# Equus caballus ANKRD2 ankyrin repeat domain 2 (stretch responsive muscle)

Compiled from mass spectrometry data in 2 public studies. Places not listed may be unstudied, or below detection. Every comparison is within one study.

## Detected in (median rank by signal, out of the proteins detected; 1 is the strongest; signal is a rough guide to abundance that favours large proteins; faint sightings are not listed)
- left ventricle | no. 750 of 3600 (2 studies, 660 to 840)
- left atrium | no. 1200 of 4500 (1 study)
- right ventricle | no. 1900 of 4600 (1 study)